# SusC homolog (BT_2805), Bacteroides thetaiotaomicron

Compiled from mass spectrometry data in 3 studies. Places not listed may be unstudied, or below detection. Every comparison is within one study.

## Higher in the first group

rokA (glucokinase) deletion vs wild type — whole cells of Bacteroides thetaiotaomicron VPI-5482 — 1.9x (n=5)
ppGpp0 in rokA deletion vs rokA deletion alone — whole cells of Bacteroides thetaiotaomicron VPI-5482 — 1.7x (n=5)
rokA deletion in ppGpp0 background vs ppGpp0 alone — whole cells of Bacteroides thetaiotaomicron VPI-5482 — 1.8x (n=6)

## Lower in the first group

egg-white protein vs yeast protein as sole carbon source — Bacteroides thetaiotaomicron VPI-5482 cultures in minimal medium — 8.6x (n=4)
glucose-6-phosphate dehydrogenase (BT1221) deletion vs wild type — outer membrane vesicles from cultures of Bacteroides thetaiotaomicron VPI-5482 — 6.9x (n=5)
BT1221 (G6PDH) deletion vs wild type — whole cells of Bacteroides thetaiotaomicron VPI-5482 — 10x (n=6)